== Equus caballus 4-trimethylaminobutyraldehyde dehydrogenase (ALDH9A1) ==

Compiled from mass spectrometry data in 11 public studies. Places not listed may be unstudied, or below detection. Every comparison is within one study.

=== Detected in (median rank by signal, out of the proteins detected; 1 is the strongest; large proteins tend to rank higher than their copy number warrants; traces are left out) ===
uterine fluid  no. 66 of 360 (1 study)
right atrium  no. 290 of 3900 (2 studies)
yolk sac fluid  no. 120 of 660 (1 study)
right ventricle  no. 390 of 4600 (1 study)
left atrium  no. 330 of 3100 (3 studies, 290 to 340)
dental pulp  no. 210 of 880 (1 study)
endometrium  no. 340 of 2000 (1 study)
left ventricle  no. 450 of 3600 (2 studies, 370 to 540)
synovial fluid  no. 220 of 670 (1 study)
superficial digital flexor tendon  no. 610 of 4600 (1 study)
articular cartilage  no. 500 of 3000 (1 study)
common digital extensor tendon  no. 580 of 3800 (1 study)
deep digital flexor tendon  no. 610 of 3900 (1 study)
seminal plasma  no. 340 of 550 (1 study)
myofibroblasts  no. 1000 of 3200 (1 study)